heat shock protein beta-1 (HSPB1), Cavia porcellus

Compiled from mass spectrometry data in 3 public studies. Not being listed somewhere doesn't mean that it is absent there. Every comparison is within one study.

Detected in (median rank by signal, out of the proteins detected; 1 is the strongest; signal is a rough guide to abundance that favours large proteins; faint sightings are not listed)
* cochlea [no. 70 of 1300 (1 study)]
* choroid [no. 240 of 6700 (1 study)]
* sclera [no. 590 of 6100 (1 study)]
* retina [no. 710 of 6600 (1 study)]

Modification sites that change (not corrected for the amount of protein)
* S13 phosphorylation (XP_003470158.1): left ventricle free wall of guinea pig hearts | aortic constriction plus isoproterenol heart failure vs sham control | 1.9-fold higher (n=4)
* S15 phosphorylation (XP_003470158.1): left ventricle free wall of guinea pig hearts | SB p38 inhibitor treatment vs no inhibitor, both in aortic constriction plus isoproterenol heart failure | 1.7-fold lower (n=4)
* S77 phosphorylation (XP_003470158.1): left ventricle free wall of guinea pig hearts | aortic constriction plus isoproterenol heart failure vs sham control | 1.5-fold higher (n=4)
* S78 phosphorylation (XP_003470158.1): left ventricle free wall of guinea pig hearts | aortic constriction plus isoproterenol heart failure vs sham control | 1.6-fold higher (n=4)